## SLC1A5 Amino acid transporter, Canis lupus

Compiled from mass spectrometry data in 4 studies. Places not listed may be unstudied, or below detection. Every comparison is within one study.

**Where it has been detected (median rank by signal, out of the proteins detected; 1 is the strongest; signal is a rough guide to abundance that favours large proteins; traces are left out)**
endothelial colony-forming cells | no. 1800 of 7200 (1 study)

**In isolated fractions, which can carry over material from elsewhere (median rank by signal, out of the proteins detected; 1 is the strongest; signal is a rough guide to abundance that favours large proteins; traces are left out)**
dog uterine stromal cells, extracellular vesicles | no. 210 of 2200 (1 study)

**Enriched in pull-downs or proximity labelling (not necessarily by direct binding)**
OSBP-TurboID vs wild-type cells without TurboID, in streptavidin pull-downs from canine MDCK cells stably expressing OSBP-TurboID-HA vs streptavidin pull-downs from wild-type canine MDCK cells without TurboID: quantified only in DMSO (n=3)
claudin 10b pull-down vs GFP alone, in anti-GFP pull-downs from MDCK-C7 cells expressing tagged human claudins or GFP: 2.5x (n=4)
claudin 12 pull-down vs GFP alone, in anti-GFP pull-downs from MDCK-C7 cells expressing tagged human claudins or GFP: 2.1x (n=4)
claudin 18.1 pull-down vs GFP alone, in anti-GFP pull-downs from MDCK-C7 cells expressing tagged human claudins or GFP: 2.1x (n=4)
claudin 18.2 pull-down vs GFP alone, in anti-GFP pull-downs from MDCK-C7 cells expressing tagged human claudins or GFP: 2.1x (n=4)